PRPL13, Plastid ribosomal protein L13, Chlamydomonas reinhardtii

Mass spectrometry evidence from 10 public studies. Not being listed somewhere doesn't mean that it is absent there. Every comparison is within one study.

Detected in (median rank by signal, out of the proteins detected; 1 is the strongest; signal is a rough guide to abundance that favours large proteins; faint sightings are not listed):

cultured cells  rank 370 of 1900 (9 studies, middle half 300 to 460)

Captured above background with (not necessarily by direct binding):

anti-HA pull-downs from Chlamydomonas reinhardtii cells | HA-tagged uL5 pull-down (chloramphenicol) vs untagged control pull-down | 16x (n=3)
anti-HA pull-downs from Chlamydomonas reinhardtii cells | HA-tagged uS3 pull-down (chloramphenicol) vs wild-type untagged control pull-down | 18x (n=3)